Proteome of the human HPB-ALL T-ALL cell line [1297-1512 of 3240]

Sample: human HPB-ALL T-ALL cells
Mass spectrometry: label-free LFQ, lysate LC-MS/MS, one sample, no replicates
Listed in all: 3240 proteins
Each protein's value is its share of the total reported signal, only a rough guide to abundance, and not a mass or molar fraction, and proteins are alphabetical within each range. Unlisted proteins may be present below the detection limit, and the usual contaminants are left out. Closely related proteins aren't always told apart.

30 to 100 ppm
symbol	description
ACOT1/ACOT2	Acyl-coenzyme A thioesterase 1
ADK	Adenosine kinase
ADRM1	Proteasomal ubiquitin receptor ADRM1
AP1G1	AP-1 complex subunit gamma-1
APMAP	Adipocyte plasma membrane-associated protein
ARF6	ADP-ribosylation factor 6
ARHGAP1	Rho GTPase-activating protein 1
ARHGEF2	Rho guanine nucleotide exchange factor 2
ARHGEF6	Rho guanine nucleotide exchange factor 6
ARHGEF7	Rho guanine nucleotide exchange factor 7
ARPC3	Actin-related protein 2/3 complex subunit 3
ASMTL	Probable bifunctional dTTP/UTP pyrophosphatase/methyltransferase protein
ATL3	Atlastin-3
ATP5F1EP2/ATP5F1E	ATP synthase subunit epsilon-like protein, mitochondrial
ATP5MF	ATP synthase F(0) complex subunit f, mitochondrial
BAG2	BAG family molecular chaperone regulator 2
BCAP31	B-cell receptor-associated protein 31
BCAS2	Pre-mRNA-splicing factor SPF27
BLM	RecQ-like DNA helicase BLM
BLVRA	Biliverdin reductase A
BUD31	Protein BUD31 homolog
BYSL	Bystin
CARM1	Histone-arginine methyltransferase CARM1
CARS1	Cysteine--tRNA ligase, cytoplasmic
CD4	T-cell surface glycoprotein CD4
CD81	CD81 antigen
CDC40	Pre-mRNA-processing factor 17
CDK11A/CDK11B	Cyclin-dependent kinase 11A
CDK5	Cyclin-dependent kinase 5
CELF2	CUGBP Elav-like family member 2
CENPF	Centromere protein F
CHMP4A	Charged multivesicular body protein 4a
CHMP4B	Charged multivesicular body protein 4b
CIAO1	Probable cytosolic iron-sulfur protein assembly protein CIAO1
CKAP4	Cytoskeleton-associated protein 4
CKS1B	Cyclin-dependent kinases regulatory subunit 1
CLINT1	Clathrin interactor 1
CLUH/PCDHAC2	Clustered mitochondria protein homolog
CNOT9	CCR4-NOT transcription complex subunit 9
COPG2/PIGB	Coatomer subunit gamma-2
COPS5	COP9 signalosome complex subunit 5
COPS8	COP9 signalosome complex subunit 8
COX6B1	Cytochrome c oxidase subunit 6B1
COX6C	Cytochrome c oxidase subunit 6C
COX7A2	Cytochrome c oxidase subunit 7A2, mitochondrial
CPSF2	Cleavage and polyadenylation specificity factor subunit 2
CSTF1	Cleavage stimulation factor subunit 1
CSTF3	Cleavage stimulation factor subunit 3
CUL3	Cullin-3
CYCS	Cytochrome c
DAD1	Dolichyl-diphosphooligosaccharide--protein glycosyltransferase subunit DAD1
DBI	Acyl-CoA-binding protein
DCPS	m7GpppX diphosphatase
DENR	Density-regulated protein
DIABLO	Diablo IAP-binding mitochondrial protein
DNAJB11	DnaJ homolog subfamily B member 11
DNAJC2	DnaJ homolog subfamily C member 2
DNMT3A	DNA (cytosine-5)-methyltransferase 3A
DPF2/DPF1/KAT6B	Zinc finger protein ubi-d4
DR1	Protein Dr1
DRAP1	Dr1-associated corepressor
EHD1	EH domain-containing protein 1
EIF2B1	Translation initiation factor eIF2B subunit alpha
ENY2	Transcription and mRNA export factor ENY2
ESYT1	Extended synaptotagmin-1
EXOSC10	Exosome complex component 10
FAM120A/FAM120A2P	Constitutive coactivator of PPAR-gamma-like protein 1
FANCI	Fanconi anemia group I protein
FASTKD2	FAST kinase domain-containing protein 2, mitochondrial
FRG1	Protein FRG1
GATD3	Glutamine amidotransferase-like class 1 domain-containing protein 3, mitochondrial
GBE1	1,4-alpha-glucan-branching enzyme
GCDH	Glutaryl-CoA dehydrogenase, mitochondrial
GCLM	Glutamate--cysteine ligase regulatory subunit
GET3	ATPase GET3
GNPDA1	Glucosamine-6-phosphate deaminase 1
GOLGA3	Golgin subfamily A member 3
GTF2F1	General transcription factor IIF subunit 1
GTF3C5	General transcription factor 3C polypeptide 5
HDLBP	Vigilin
HK2/HK3/HKDC1	Hexokinase-2
HLA-B	HLA class I histocompatibility antigen, B alpha chain
HM13	Signal peptide peptidase
IARS2	Isoleucine--tRNA ligase, mitochondrial
IDE	Insulin-degrading enzyme
IDH3G	Isocitrate dehydrogenase [NAD] subunit gamma, mitochondrial
IGF2BP3	Insulin-like growth factor 2 mRNA-binding protein 3
ISOC1	Isochorismatase domain-containing protein 1
ITGA4	Integrin alpha-4
KANK3	KN motif and ankyrin repeat domain-containing protein 3
KCNAB2/KCNAB1	Voltage-gated potassium channel subunit beta-2
KIF4A/KIF4B/KIF6	Chromosome-associated kinesin KIF4A
KYAT3	Kynurenine--oxoglutarate transaminase 3
LAMP1	Lysosome-associated membrane glycoprotein 1
LANCL1	Glutathione S-transferase LANCL1
LIMD2	LIM domain-containing protein 2
LRCH1	Leucine-rich repeat and calponin homology domain-containing protein 1
LSM3	U6 snRNA-associated Sm-like protein LSm3
LSS	Lanosterol synthase
M6PR	Cation-dependent mannose-6-phosphate receptor
MAD2L1	Mitotic spindle assembly checkpoint protein MAD2A
MANF	Mesencephalic astrocyte-derived neurotrophic factor
MAPK14	Mitogen-activated protein kinase 14
MAPRE2	Microtubule-associated protein RP/EB family member 2
MCCC2	Methylcrotonoyl-CoA carboxylase beta chain, mitochondrial
MFAP1	Microfibrillar-associated protein 1
MIX23	Protein MIX23
MLEC	Malectin
MOV10	Helicase MOV-10
MRPL12	Large ribosomal subunit protein bL12m
MT-ATP6	ATP synthase F(0) complex subunit a
MT-CO2	Cytochrome c oxidase subunit 2
MTHFD2	Bifunctional methylenetetrahydrofolate dehydrogenase/cyclohydrolase, mitochondrial
MYEF2	Myelin expression factor 2
MYG1	MYG1 exonuclease
NAE1	NEDD8-activating enzyme E1 regulatory subunit
NCKAP1L	Nck-associated protein 1-like
NOC2L	Nucleolar complex protein 2 homolog
NRAS	GTPase NRas
NSD2	Histone-lysine N-methyltransferase NSD2
NUP214	Nuclear pore complex protein Nup214
OCIAD2	OCIA domain-containing protein 2
OPA1	Dynamin-like GTPase OPA1, mitochondrial
OSBPL8	Oxysterol-binding protein-related protein 8
PACSIN2	Protein kinase C and casein kinase substrate in neurons protein 2
PAFAH1B2	Platelet-activating factor acetylhydrolase IB subunit alpha2
PAIP1	Polyadenylate-binding protein-interacting protein 1
PAPOLA/PAPOLB	Poly(A) polymerase alpha
PBRM1	Protein polybromo-1
PCLAF	PCNA-associated factor
PCM1	Pericentriolar material 1 protein
PDCD4	Programmed cell death protein 4
PDCL3	Phosducin-like protein 3
PELP1	Proline-, glutamic acid- and leucine-rich protein 1
PFDN6	Prefoldin subunit 6
PGRMC2	Membrane-associated progesterone receptor component 2
PHIP	PH-interacting protein
PLAA	Phospholipase A-2-activating protein
PML	Protein PML
PMPCA	Mitochondrial-processing peptidase subunit alpha
PMPCB	Mitochondrial-processing peptidase subunit beta
POGZ	Pogo transposable element with ZNF domain
PPAT	Amidophosphoribosyltransferase
PPID	Peptidyl-prolyl cis-trans isomerase D
PPIF	Peptidyl-prolyl cis-trans isomerase F, mitochondrial
PPP4C	Serine/threonine-protein phosphatase 4 catalytic subunit
PPP6R1	Serine/threonine-protein phosphatase 6 regulatory subunit 1
PRKRA	Interferon-inducible double-stranded RNA-dependent protein kinase activator A
PRPS1	Ribose-phosphate pyrophosphokinase 1
PSMD9	26S proteasome non-ATPase regulatory subunit 9
PSMG1	Proteasome assembly chaperone 1
PTK7	Inactive tyrosine-protein kinase 7
PTPN1	Tyrosine-protein phosphatase non-receptor type 1
PTPN11	Tyrosine-protein phosphatase non-receptor type 11
QDPR	Dihydropteridine reductase
RAD23A	UV excision repair protein RAD23 homolog A
RANBP9	Ran-binding protein 9
RBM15	RNA-binding protein 15
RBX1	E3 ubiquitin-protein ligase RBX1
RCN2	Reticulocalbin-2
RFC1	Replication factor C subunit 1
RIF1	Telomere-associated protein RIF1
RNF114	E3 ubiquitin-protein ligase RNF114
RNF20	E3 ubiquitin-protein ligase BRE1A
RO60	RNA-binding protein RO60
RPS6KA3/RPS6KA6/MAST3/…	Ribosomal protein S6 kinase alpha-3
SAFB2	Scaffold attachment factor B2
SCAF8	SR-related and CTD-associated factor 8
SCAMP3	Secretory carrier-associated membrane protein 3
SCCPDH	Saccharopine dehydrogenase-like oxidoreductase
SDCBP	Syntenin-1
SEC63	Translocation protein SEC63 homolog
SEH1L	Nucleoporin SEH1
SLC16A1	Monocarboxylate transporter 1
SLTM	SAFB-like transcription modulator
SMARCAD1	SWI/SNF-related matrix-associated actin-dependent regulator of chromatin subfamily A containing DEAD/H box 1
SMARCD2	SWI/SNF-related matrix-associated actin-dependent regulator of chromatin subfamily D member 2
SNRPB2	U2 small nuclear ribonucleoprotein B''
SNX2	Sorting nexin-2
SNX5	Sorting nexin-5
SNX6/SNX32	Sorting nexin-6
SRP54	Signal recognition particle subunit SRP54
SRSF4	Serine/arginine-rich splicing factor 4
SSR4	Translocon-associated protein subunit delta
STAU2	Double-stranded RNA-binding protein Staufen homolog 2
STT3B	Dolichyl-diphosphooligosaccharide--protein glycosyltransferase subunit STT3B
TBL3	Transducin beta-like protein 3
TCF7	Transcription factor 7
TCOF1	Treacle protein
TERF2IP	Telomeric repeat-binding factor 2-interacting protein 1
THOC1	THO complex subunit 1
THOC2	THO complex subunit 2
THUMPD1	THUMP domain-containing protein 1
TIMM50	Mitochondrial import inner membrane translocase subunit TIM50
TIPRL	TIP41-like protein
TMED9	Transmembrane emp24 domain-containing protein 9
TMEM263	Transmembrane protein 263
TOP2B	DNA topoisomerase 2-beta
TOR1AIP1	Torsin-1A-interacting protein 1
TRAF3IP3	TRAF3-interacting JNK-activating modulator
TRMT10C	tRNA methyltransferase 10 homolog C
TWF2	Twinfilin-2
UBA5	Ubiquitin-like modifier-activating enzyme 5
UBE2S	Ubiquitin-conjugating enzyme E2 S
UCHL3	Ubiquitin carboxyl-terminal hydrolase isozyme L3
UFC1	Ubiquitin-fold modifier-conjugating enzyme 1
UFD1	Ubiquitin recognition factor in ER-associated degradation protein 1
VBP1	Prefoldin subunit 3
WAS	Actin nucleation-promoting factor WAS
WDR43	WD repeat-containing protein 43
XRCC1	DNA repair protein XRCC1
YLPM1	YLP motif-containing protein 1
ZC3H11A	Zinc finger CCCH domain-containing protein 11A
ZC3HAV1L	Zinc finger CCCH-type antiviral protein 1-like
ZRANB2	Zinc finger Ran-binding domain-containing protein 2
ZYX	Zyxin